PP_0580 – MaoC domain protein in Pseudomonas putida [Q88QB4]

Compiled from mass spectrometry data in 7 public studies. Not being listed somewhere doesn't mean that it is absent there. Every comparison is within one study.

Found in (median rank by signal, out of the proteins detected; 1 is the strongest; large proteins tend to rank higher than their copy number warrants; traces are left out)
- cultured cells — no. 1200 of 1800 (5 studies, 1100 to 1900)

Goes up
- Pseudomonas putida KT2440 wild-type strain cultures | acetate vs glucose as carbon source | quantified only in WT acetate (n=3)
- Pseudomonas putida KT2440 engineered strain 2595 | 48 h vs 8 h in deepwell plates | 2.3x (n=3)